snu13, NHP2-like protein 1, Xenopus tropicalis

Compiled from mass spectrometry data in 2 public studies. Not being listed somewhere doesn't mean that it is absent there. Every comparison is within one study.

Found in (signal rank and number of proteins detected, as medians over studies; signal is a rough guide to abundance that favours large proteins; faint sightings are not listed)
toe tip  rank 490 of 2300 (1 study)
back skin  rank 810 of 2100 (1 study)
embryo  rank 1100 of 1900 (1 study)
toe tip with claw  rank 1300 of 2100 (1 study)

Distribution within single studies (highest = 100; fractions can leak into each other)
toe tip 100, back skin 46, toe tip with claw 15

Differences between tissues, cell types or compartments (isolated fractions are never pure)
clawless outer toe tips vs back skin [Xenopus tropicalis]: 2.2x higher (n=3)
clawed inner toe tips vs back skin [Xenopus tropicalis]: 3x lower (n=3)